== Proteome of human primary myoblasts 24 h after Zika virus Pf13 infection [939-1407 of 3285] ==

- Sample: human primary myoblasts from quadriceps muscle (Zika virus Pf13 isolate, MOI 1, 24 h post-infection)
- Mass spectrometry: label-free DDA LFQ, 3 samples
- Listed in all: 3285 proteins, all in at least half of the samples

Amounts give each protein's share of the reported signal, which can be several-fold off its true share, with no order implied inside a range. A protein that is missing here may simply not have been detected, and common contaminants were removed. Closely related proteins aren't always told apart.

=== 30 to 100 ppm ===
Gene name	Protein
ABCD3	ATP-binding cassette sub-family D member 3
ABCF1	ATP-binding cassette sub-family F member 1
ABHD14B	Putative protein-lysine deacylase ABHD14B
ABI1	Abl interactor 1
ACAA1	3-ketoacyl-CoA thiolase, peroxisomal
ACAA2	3-ketoacyl-CoA thiolase, mitochondrial
ACBD3	Golgi resident protein GCP60
ACOT7	Cytosolic acyl coenzyme A thioester hydrolase
ACOX1	Peroxisomal acyl-coenzyme A oxidase 1
ADK	Adenosine kinase
ADSS2	Adenylosuccinate synthetase isozyme 2
AGFG1	Arf-GAP domain and FG repeat-containing protein 1
AHCYL1	S-adenosylhomocysteine hydrolase-like protein 1
AHNAK2	Protein AHNAK2
AHSA1	Activator of 90 kDa heat shock protein ATPase homolog 1
AIFM1	Apoptosis-inducing factor 1, mitochondrial
AIMP2	Aminoacyl tRNA synthase complex-interacting multifunctional protein 2
AK2	Adenylate kinase 2, mitochondrial
AKAP12	A-kinase anchor protein 12
AKT1	RAC-alpha serine/threonine-protein kinase
ALDH1B1	Aldehyde dehydrogenase X, mitochondrial
ALPL	Alkaline phosphatase, tissue-nonspecific isozyme
ALYREF	THO complex subunit 4
AMPD2	AMP deaminase 2
ANKFY1	Rabankyrin-5
ANKRD13A	Ankyrin repeat domain-containing protein 13A
ANO10	Anoctamin-10
ANTXR1	Anthrax toxin receptor 1
AP1B1	AP-1 complex subunit beta-1
AP1M1	AP-1 complex subunit mu-1
AP3M1	AP-3 complex subunit mu-1
AP3S1	AP-3 complex subunit sigma-1
APRT	Adenine phosphoribosyltransferase
ARFGAP1	ADP-ribosylation factor GTPase-activating protein 1
ARFIP1	Arfaptin-1
ARHGEF1	Rho guanine nucleotide exchange factor 1
ARL1	ADP-ribosylation factor-like protein 1
ARL3	ADP-ribosylation factor-like protein 3
ARL6IP5	PRA1 family protein 3
ARPC5L	Actin-related protein 2/3 complex subunit 5-like protein
ASNS	Asparagine synthetase [glutamine-hydrolyzing]
ATAD3A	ATPase family AAA domain-containing protein 3A
ATP2B4	Plasma membrane calcium-transporting ATPase 4
ATP5ME	ATP synthase F(0) complex subunit e, mitochondrial
ATP5MG	ATP synthase F(0) complex subunit g, mitochondrial
ATP5PD	ATP synthase peripheral stalk subunit d, mitochondrial
ATP5PF	ATP synthase peripheral stalk subunit F6, mitochondrial
ATP6V1E1	V-type proton ATPase subunit E 1
ATP6V1G1	V-type proton ATPase subunit G 1
ATP6V1H	V-type proton ATPase subunit H
ATXN10	Ataxin-10
B2M	Beta-2-microglobulin
BCAT1	Branched-chain-amino-acid aminotransferase, cytosolic
BCLAF1	Bcl-2-associated transcription factor 1
BDH2	Dehydrogenase/reductase SDR family member 6
BLVRA	Biliverdin reductase A
BLVRB	Flavin reductase (NADPH)
BPGM	Bisphosphoglycerate mutase
BPNT1	3'(2'),5'-bisphosphate nucleotidase 1
BTF3	Transcription factor BTF3
CAD	Multifunctional protein CAD
CARHSP1	Calcium-regulated heat-stable protein 1
CCAR2	Cell cycle and apoptosis regulator protein 2
CCDC124	Coiled-coil domain-containing protein 124
CCDC47	PAT complex subunit CCDC47
CCDC50	Coiled-coil domain-containing protein 50
CCDC6	Coiled-coil domain-containing protein 6
CCN2	CCN family member 2
CD151	CD151 antigen
CD47	Leukocyte surface antigen CD47
CDKN2A	Cyclin-dependent kinase inhibitor 2A
CHCHD3	MICOS complex subunit MIC19
CHMP4B	Charged multivesicular body protein 4b
CHMP5	Charged multivesicular body protein 5
CIRBP	Cold-inducible RNA-binding protein
CKB	Creatine kinase B-type
CLINT1	Clathrin interactor 1
CNDP2	Cytosolic non-specific dipeptidase
CNPY2	Protein canopy homolog 2
CNPY4	Protein canopy homolog 4
COL3A1	Collagen alpha-1(III) chain
COL4A1	Collagen alpha-1(IV) chain
COL5A2	Collagen alpha-2(V) chain
COPS3	COP9 signalosome complex subunit 3
COPS5	COP9 signalosome complex subunit 5
COPS6	COP9 signalosome complex subunit 6
COX4I1	Cytochrome c oxidase subunit 4 isoform 1, mitochondrial
COX5A	Cytochrome c oxidase subunit 5A, mitochondrial
COX5B	Cytochrome c oxidase subunit 5B, mitochondrial
CPPED1	Serine/threonine-protein phosphatase CPPED1
CRELD2	Protein disulfide isomerase CRELD2
CRIP2	Cysteine-rich protein 2
CRYZ	Quinone oxidoreductase
CSNK2A1/CSNK2A3	Casein kinase II subunit alpha
CTSA	Lysosomal protective protein
CUL2	Cullin-2
CYB5B	Cytochrome b5 type B
CYC1	Cytochrome c1, heme protein, mitochondrial
CYCS	Cytochrome c
DCTD	Deoxycytidylate deaminase
DCTN3	Dynactin subunit 3
DDAH1	N(G),N(G)-dimethylarginine dimethylaminohydrolase 1
DDRGK1	DDRGK domain-containing protein 1
DDX21	Nucleolar RNA helicase 2
DDX42	ATP-dependent RNA helicase DDX42
DDX6	Probable ATP-dependent RNA helicase DDX6
DECR1	2,4-dienoyl-CoA reductase [(3E)-enoyl-CoA-producing], mitochondrial
DENR	Density-regulated protein
DGKA	Diacylglycerol kinase alpha
DIABLO	Diablo IAP-binding mitochondrial protein
DKC1	H/ACA ribonucleoprotein complex subunit DKC1
DLG1	Disks large homolog 1
DNAJA1	DnaJ homolog subfamily A member 1
DNAJB1	DnaJ homolog subfamily B member 1
DNAJC8	DnaJ homolog subfamily C member 8
DPYSL3	Dihydropyrimidinase-related protein 3
DUSP3	Dual specificity protein phosphatase 3
DYNC1LI1	Cytoplasmic dynein 1 light intermediate chain 1
DYNLRB1/DYNLRB2	Dynein light chain roadblock-type 1
ECH1	Delta(3,5)-Delta(2,4)-dienoyl-CoA isomerase, mitochondrial
ECHS1	Enoyl-CoA hydratase, mitochondrial
ECM1	Extracellular matrix protein 1
EFHD2	EF-hand domain-containing protein D2
EFTUD2	116 kDa U5 small nuclear ribonucleoprotein component
EHD4	EH domain-containing protein 4
EIF1AX/EIF1AY	Eukaryotic translation initiation factor 1A, X-chromosomal
EIF2A	Eukaryotic translation initiation factor 2A
EIF3J	Eukaryotic translation initiation factor 3 subunit J
EIF3M	Eukaryotic translation initiation factor 3 subunit M
EIF4A3	Eukaryotic initiation factor 4A-III
EIF4E	Eukaryotic translation initiation factor 4E
EIF5	Eukaryotic translation initiation factor 5
ELOB	Elongin-B
EMC1	ER membrane protein complex subunit 1
EMD	Emerin
EML4	Echinoderm microtubule-associated protein-like 4
ENG	Endoglin
ENO3	Beta-enolase
EPB41L2	Band 4.1-like protein 2
EPHA2	Ephrin type-A receptor 2
EPN1	Epsin-1
ERLIN2	Erlin-2
ESYT2	Extended synaptotagmin-2
ETF1	Eukaryotic peptide chain release factor subunit 1
FAF2	FAS-associated factor 2
FAM120A	Constitutive coactivator of PPAR-gamma-like protein 1
FAM162A	Protein FAM162A
FAM98A	Protein FAM98A
FAU	Ubiquitin-like FUBI-ribosomal protein eS30 fusion protein
FBN1	Fibrillin-1
FIS1	Mitochondrial fission 1 protein
FKBP11	Peptidyl-prolyl cis-trans isomerase FKBP11
FKBP2	Peptidyl-prolyl cis-trans isomerase FKBP2
FKBP7	Peptidyl-prolyl cis-trans isomerase FKBP7
FLOT1	Flotillin-1
FLOT2	Flotillin-2
FNDC3B	Fibronectin type III domain-containing protein 3B
FUS	RNA-binding protein FUS
G3BP2	Ras GTPase-activating protein-binding protein 2
GAA	Lysosomal alpha-glucosidase
GART	Trifunctional purine biosynthetic protein adenosine-3
GBA1	Lysosomal acid glucosylceramidase
GBF1	Golgi-specific brefeldin A-resistance guanine nucleotide exchange factor 1
GBP1	Guanylate-binding protein 1
GET3	ATPase GET3
GLG1	Golgi apparatus protein 1
GLRX	Glutaredoxin-1
GMFB	Glia maturation factor beta
GNA11	Guanine nucleotide-binding protein subunit alpha-11
GOLGA2	Golgin subfamily A member 2
GOLGA4	Golgin subfamily A member 4
GOLGB1	Golgin subfamily B member 1
GOT2	Aspartate aminotransferase, mitochondrial
GPS1	COP9 signalosome complex subunit 1
GPX7	Glutathione peroxidase 7
GPX8	Probable glutathione peroxidase 8
GRAMD2B	GRAM domain-containing protein 2B
GRB2	Growth factor receptor-bound protein 2
GRPEL1	GrpE protein homolog 1, mitochondrial
GSR	Glutathione reductase, mitochondrial
GSTK1	Glutathione S-transferase kappa 1
GSTM3	Glutathione S-transferase Mu 3
GUK1	Guanylate kinase
GYG1	Glycogenin-1
H1-0	Histone H1.0
HAGH	Hydroxyacylglutathione hydrolase, mitochondrial
HEBP2	Heme-binding protein 2
HECTD1	E3 ubiquitin-protein ligase HECTD1
HEXA	Beta-hexosaminidase subunit alpha
HGS	Hepatocyte growth factor-regulated tyrosine kinase substrate
HLA-A	HLA class I histocompatibility antigen, A alpha chain
HMGN2	Non-histone chromosomal protein HMG-17
HNRNPAB	Heterogeneous nuclear ribonucleoprotein A/B
HNRNPDL	Heterogeneous nuclear ribonucleoprotein D-like
HNRNPH2	Heterogeneous nuclear ribonucleoprotein H2
HNRNPUL1	Heterogeneous nuclear ribonucleoprotein U-like protein 1
HOOK3	Protein Hook homolog 3
HPCAL1/HPCA	Hippocalcin-like protein 1
HSP90AB2P	Putative heat shock protein HSP 90-beta 2
HSPA2	Heat shock-related 70 kDa protein 2
HSPB8	Heat shock protein beta-8
HSPG2	Basement membrane-specific heparan sulfate proteoglycan core protein
IGF2BP1	Insulin-like growth factor 2 mRNA-binding protein 1
IGF2BP2	Insulin-like growth factor 2 mRNA-binding protein 2
IGF2R	Cation-independent mannose-6-phosphate receptor
ILVBL	2-hydroxyacyl-CoA lyase 2
IMPA1	Inositol monophosphatase 1
INF2	Inverted formin-2
ITGA5	Integrin alpha-5
ITGB5	Integrin beta-5
ITPA	Inosine triphosphate pyrophosphatase
JPT1	Jupiter microtubule associated homolog 1
LACTB	Serine beta-lactamase-like protein LACTB, mitochondrial
LAMB1	Laminin subunit beta-1
LAMB2	Laminin subunit beta-2
LAMTOR1	Ragulator complex protein LAMTOR1
LAMTOR5	Ragulator complex protein LAMTOR5
LARP1	La-related protein 1
LEMD2	LEM domain-containing protein 2
LETM1	Mitochondrial proton/calcium exchanger protein
LGALS3	Galectin-3
LGMN	Legumain
LIMS1	LIM and senescent cell antigen-like-containing domain protein 1
LMCD1	LIM and cysteine-rich domains protein 1
LONP1	Lon protease homolog, mitochondrial
LPP	Lipoma-preferred partner
LUC7L2	Putative RNA-binding protein Luc7-like 2
LUZP1	Leucine zipper protein 1
LYPLA2	Acyl-protein thioesterase 2
MAP1LC3B/MAP1LC3B2	Microtubule-associated protein 1 light chain 3 beta
MAPK3	Mitogen-activated protein kinase 3
MAT2B	Methionine adenosyltransferase 2 subunit beta
MBOAT7	Membrane-bound acylglycerophosphatidylinositol O-acyltransferase MBOAT7
MCTS1	Malignant T-cell-amplified sequence 1
ME1	NADP-dependent malic enzyme
MICAL1	[F-actin]-monooxygenase MICAL1
MICAL2	[F-actin]-monooxygenase MICAL2
MLEC	Malectin
MPST	3-mercaptopyruvate sulfurtransferase
MTAP	S-methyl-5'-thioadenosine phosphorylase
MTCH2	Mitochondrial carrier homolog 2
MYH3	Myosin-3
MYL9	Myosin regulatory light polypeptide 9
NAA15	N-alpha-acetyltransferase 15, NatA auxiliary subunit
NAMPT	Nicotinamide phosphoribosyltransferase
NAPA	Alpha-soluble NSF attachment protein
NCAM1	Neural cell adhesion molecule 1
NCEH1	Neutral cholesterol ester hydrolase 1
NCKAP1	Nck-associated protein 1
NDRG1	Protein NDRG1
NDUFS1	NADH-ubiquinone oxidoreductase 75 kDa subunit, mitochondrial
NHERF2	Na(+)/H(+) exchange regulatory cofactor NHE-RF2
NME1	Nucleoside diphosphate kinase A
NMT1	Glycylpeptide N-tetradecanoyltransferase 1
NNT	NAD(P) transhydrogenase, mitochondrial
NOP58	Nucleolar protein 58
NPC2	NPC intracellular cholesterol transporter 2
NPLOC4	Nuclear protein localization protein 4 homolog
NUCB2	Nucleobindin-2
NUDT21	Cleavage and polyadenylation specificity factor subunit 5
NUDT5	ADP-sugar pyrophosphatase
NUMA1	Nuclear mitotic apparatus protein 1
OGDH	2-oxoglutarate dehydrogenase complex component E1
OPA1	Dynamin-like GTPase OPA1, mitochondrial
OPTN	Optineurin
OSBP	Oxysterol-binding protein 1
OXSR1	Serine/threonine-protein kinase OSR1
P3H3	Prolyl 3-hydroxylase 3
PACSIN2	Protein kinase C and casein kinase substrate in neurons protein 2
PAPSS2	Bifunctional 3'-phosphoadenosine 5'-phosphosulfate synthase 2
PBXIP1	Pre-B-cell leukemia transcription factor-interacting protein 1
PCK2	Phosphoenolpyruvate carboxykinase [GTP], mitochondrial
PCNP	PEST proteolytic signal-containing nuclear protein
PDAP1	28 kDa heat- and acid-stable phosphoprotein
PDCD6	Programmed cell death protein 6
PDCL	Phosducin-like protein
PDXDC1	Pyridoxal-dependent decarboxylase domain-containing protein 1
PEPD	Xaa-Pro dipeptidase
PFDN1	Prefoldin subunit 1
PFDN4	Prefoldin subunit 4
PFDN5	Prefoldin subunit 5
PFDN6	Prefoldin subunit 6
PFKM	ATP-dependent 6-phosphofructokinase, muscle type
PFN2	Profilin-2
PGM2	Phosphopentomutase
PHLDB1	Pleckstrin homology-like domain family B member 1
PITPNB	Phosphatidylinositol transfer protein beta isoform
PLAA	Phospholipase A-2-activating protein
PML	Protein PML
PNPLA6	Patatin-like phospholipase domain-containing protein 6
PODXL	Podocalyxin
POFUT2	GDP-fucose protein O-fucosyltransferase 2
PON2	Serum paraoxonase/arylesterase 2
POR	NADPH--cytochrome P450 reductase
PPFIBP1	Liprin-beta-1
PPIC	Peptidyl-prolyl cis-trans isomerase C
PPP1CB	Serine/threonine-protein phosphatase PP1-beta catalytic subunit
PPP1R14B	Protein phosphatase 1 regulatory subunit 14B
PPP1R7	Protein phosphatase 1 regulatory subunit 7
PPP2R2A	Serine/threonine-protein phosphatase 2A 55 kDa regulatory subunit B alpha isoform
PPP3CA	Protein phosphatase 3 catalytic subunit alpha
PRCP	Lysosomal Pro-X carboxypeptidase
PREP	Prolyl endopeptidase
PRKRA	Interferon-inducible double-stranded RNA-dependent protein kinase activator A
PRPF19	Pre-mRNA-processing factor 19
PRPF8	Pre-mRNA-processing-splicing factor 8
PRPSAP2	Phosphoribosyl pyrophosphate synthase-associated protein 2
PRRC1	Protein PRRC1
PRRC2C	Protein PRRC2C
PRUNE2	Protein prune homolog 2
PSMB3	Proteasome subunit beta type-3
PSMD8	26S proteasome non-ATPase regulatory subunit 8
PSMD9	26S proteasome non-ATPase regulatory subunit 9
PSME1	Proteasome activator complex subunit 1
PTPA	Serine/threonine-protein phosphatase 2A activator
PTPN1	Tyrosine-protein phosphatase non-receptor type 1
PTPN12	Tyrosine-protein phosphatase non-receptor type 12
PTRH2	Peptidyl-tRNA hydrolase 2, mitochondrial
PUF60	Poly(U)-binding-splicing factor PUF60
PURA	Transcriptional activator protein Pur-alpha
PVR	Poliovirus receptor
PXDN	Peroxidasin homolog
PXN	Paxillin
PYCR1	Pyrroline-5-carboxylate reductase 1, mitochondrial
QDPR	Dihydropteridine reductase
RAB11FIP5	Rab11 family-interacting protein 5
RAB18	Ras-related protein Rab-18
RAB21	Ras-related protein Rab-21
RAB3GAP1	Rab3 GTPase-activating protein catalytic subunit
RAB3GAP2	Rab3 GTPase-activating protein non-catalytic subunit
RAB8A	Ras-related protein Rab-8A
RABEP1	Rab GTPase-binding effector protein 1
RANBP2	E3 SUMO-protein ligase RanBP2
RAPH1	Ras-associated and pleckstrin homology domains-containing protein 1
RASA1	Ras GTPase-activating protein 1
RBBP4	Histone-binding protein RBBP4
RBBP7	Histone-binding protein RBBP7
RBM14	RNA-binding protein 14
RBM3	RNA-binding protein 3
RCC1	Regulator of chromosome condensation
REXO2	Oligoribonuclease, mitochondrial
RFTN1	Raftlin
RHOG	Rho-related GTP-binding protein RhoG
RIC8A	Chaperone Ric-8A
ROCK2	Rho-associated protein kinase 2
RPL37	Large ribosomal subunit protein eL37
RPL39P5/RPL39	Putative ribosomal protein eL39-like 5
RPS27L	Ribosomal protein eS27-like
RPS29	Small ribosomal subunit protein uS14
RTCA	RNA 3'-terminal phosphate cyclase
SACM1L	Phosphatidylinositol-3-phosphatase SAC1
SAFB	Scaffold attachment factor B1
SARNP	SAP domain-containing ribonucleoprotein
SCFD1	Sec1 family domain-containing protein 1
SCRN1	Secernin-1
SDF2	Stromal cell-derived factor 2
SDHA	Succinate dehydrogenase [ubiquinone] flavoprotein subunit, mitochondrial
SEC16A	Protein transport protein Sec16A
SEC23IP	SEC23-interacting protein
SEC24B	Protein transport protein Sec24B
SEC24C	Protein transport protein Sec24C
SEC61A1	Protein transport protein Sec61 subunit alpha isoform 1
SEC61B	Protein transport protein Sec61 subunit beta
SEC63	Translocation protein SEC63 homolog
SEMA7A	Semaphorin-7A
SERF2	Small EDRK-rich factor 2
SERPINB1	Leukocyte elastase inhibitor
SF1	Splicing factor 1
SF3B2	Splicing factor 3B subunit 2
SFXN1	Sideroflexin-1
SFXN3	Sideroflexin-3
SGTA	Small glutamine-rich tetratricopeptide repeat-containing protein alpha
SH3KBP1	SH3 domain-containing kinase-binding protein 1
SKIC2	Superkiller complex protein 2
SKIC3	Superkiller complex protein 3
SLC16A1	Monocarboxylate transporter 1
SLC25A5	ADP/ATP translocase 2
SLC2A1	Solute carrier family 2, facilitated glucose transporter member 1
SLC39A7	Zinc transporter SLC39A7
SLK	STE20-like serine/threonine-protein kinase
SMS	Spermine synthase
SMTN	Smoothelin
SNRNP70	U1 small nuclear ribonucleoprotein 70 kDa
SNRPD3	Small nuclear ribonucleoprotein Sm D3
SNRPN/SNRPB	Small nuclear ribonucleoprotein-associated protein N
SNU13	NHP2-like protein 1
SNX1	Sorting nexin-1
SNX12	Sorting nexin-12
SOD2	Superoxide dismutase [Mn], mitochondrial
SORBS2	Sorbin and SH3 domain-containing protein 2
SPAG9	C-Jun-amino-terminal kinase-interacting protein 4
SPATS2L	SPATS2-like protein
SPCS2	Signal peptidase complex subunit 2
SPCS3	Signal peptidase complex subunit 3
SRI	Sorcin
SRP54	Signal recognition particle subunit SRP54
SRP9	Signal recognition particle 9 kDa protein
SRPRA	Signal recognition particle receptor subunit alpha
SRPRB	Signal recognition particle receptor subunit beta
SRSF2	Serine/arginine-rich splicing factor 2
SRSF4	Serine/arginine-rich splicing factor 4
SSBP1	Single-stranded DNA-binding protein, mitochondrial
SSR1	Translocon-associated protein subunit alpha
STAM	Signal transducing adapter molecule 1
STAU1	Double-stranded RNA-binding protein Staufen homolog 1
STOML2	Stomatin-like protein 2, mitochondrial
STT3B	Dolichyl-diphosphooligosaccharide--protein glycosyltransferase subunit STT3B
SUB1	Activated RNA polymerase II transcriptional coactivator p15
SUGT1	Protein SGT1 homolog
SUMF2	Inactive C-alpha-formylglycine-generating enzyme 2
SUN2	SUN domain-containing protein 2
SURF4	Surfeit locus protein 4
SYNE1	Nesprin-1
SYNE2	Nesprin-2
TAF15	TATA-binding protein-associated factor 2N
TARDBP	TAR DNA-binding protein 43
TAX1BP3	Tax1-binding protein 3
TBCB	Tubulin-folding cofactor B
THOP1	Thimet oligopeptidase
THRAP3	Thyroid hormone receptor-associated protein 3
TIGAR	Fructose-2,6-bisphosphatase TIGAR
TIMM44	Mitochondrial import inner membrane translocase subunit TIM44
TMA7	Translation machinery-associated protein 7
TMED2	Transmembrane emp24 domain-containing protein 2
TMEM109	Voltage-gated monoatomic cation channel TMEM109
TMEM214	Transmembrane protein 214
TMX1	Thioredoxin-related transmembrane protein 1
TMX3	Protein disulfide-isomerase TMX3
TOLLIP	Toll-interacting protein
TOMM70	Mitochondrial import receptor subunit TOM70
TOR1AIP2	Torsin-1A-interacting protein 2
TPP1	Tripeptidyl-peptidase 1
TPP2	Tripeptidyl-peptidase 2
TRA2B	Transformer-2 protein homolog beta
TRIM25	E3 ubiquitin/ISG15 ligase TRIM25
TRIM4	E3 ubiquitin-protein ligase TRIM4
TRIOBP	TRIO and F-actin-binding protein
TRIP6	Thyroid receptor-interacting protein 6
TSC22D2	TSC22 domain family protein 2
TSG101	Tumor susceptibility gene 101 protein
TSNAX	Translin-associated protein X
TSPO	Translocator protein
TUBA1C	Tubulin alpha-1C chain
TXLNA	Alpha-taxilin
TXNDC12	Thioredoxin domain-containing protein 12
TXNDC17	Thioredoxin domain-containing protein 17
TXNL1	Thioredoxin-like protein 1
U2AF1/U2AF1L4	Splicing factor U2AF 35 kDa subunit
U2AF2	Splicing factor U2AF 65 kDa subunit
UBE2M	NEDD8-conjugating enzyme Ubc12
UBXN1	UBX domain-containing protein 1
UBXN4	UBX domain-containing protein 4
UFD1	Ubiquitin recognition factor in ER-associated degradation protein 1
UFL1	E3 UFM1-protein ligase 1
UQCRFS1/UQCRFS1P1	Cytochrome b-c1 complex subunit Rieske, mitochondrial
USP47	Ubiquitin carboxyl-terminal hydrolase 47
USP9X	Ubiquitin carboxyl-terminal hydrolase 9X
UTRN	Utrophin
VBP1	Prefoldin subunit 3
VDAC3	Non-selective voltage-gated ion channel VDAC3
VPS13C	Intermembrane lipid transfer protein VPS13C
VPS26A	Vacuolar protein sorting-associated protein 26A
VPS4B	Vacuolar protein sorting-associated protein 4B
VPS52	Vacuolar protein sorting-associated protein 52 homolog
VTA1	Vacuolar protein sorting-associated protein VTA1 homolog
WASHC2C	WASH complex subunit 2C
XIRP1	Xin actin-binding repeat-containing protein 1
YAP1	Transcriptional coactivator YAP1
YTHDF3	YTH domain-containing family protein 3